Uncharacterized protein (TCDM_04378) in Trypanosoma cruzi

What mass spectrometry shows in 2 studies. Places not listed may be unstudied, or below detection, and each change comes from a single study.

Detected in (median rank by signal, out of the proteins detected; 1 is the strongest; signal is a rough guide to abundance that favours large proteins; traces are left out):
- cultured cells  #840 of 3400 (2 studies, 660 to 1000)
- cultured cells (Trypanosoma cruzi with Rattus norvegicus)  #1300 of 3100 (1 study)

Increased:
- metacyclic trypomastigotes vs epimastigotes, in Trypanosoma cruzi Sylvio X10 metacyclic trypomastigotes purified from culture vs Trypanosoma cruzi Sylvio X10 epimastigotes from axenic culture: 1.9x (n=4)